**Vitis vinifera VIT_05s0020g02240, At4g15545-like C-terminal domain-containing protein [D7T6M3]**

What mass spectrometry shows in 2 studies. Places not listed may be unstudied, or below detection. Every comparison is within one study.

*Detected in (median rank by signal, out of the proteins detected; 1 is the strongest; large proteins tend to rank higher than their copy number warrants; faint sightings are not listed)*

• leaf	no. 200 of 2900 (1 study)
• leaf (Vitis vinifera with Grapevine red blotch virus)	no. 200 of 3000 (1 study)
• leaf petiole	no. 440 of 3900 (1 study)
• young leaf	no. 380 of 2400 (1 study)
• leaf petiole (Vitis vinifera with Grapevine red blotch virus)	no. 540 of 4000 (1 study)
• young leaf (Vitis vinifera with Grapevine red blotch virus)	no. 460 of 2400 (1 study)

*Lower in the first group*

• berry mesocarp of Niagara Rosada grapevine; veraison vs pre-veraison: 2.6-fold (n=3)
• berry mesocarp of Niagara Rosada grapevine; post-veraison vs pre-veraison: 4.1-fold (n=3)
• berry mesocarp of Niagara Rosada grapevine; post-veraison vs veraison: 1.5-fold (n=3)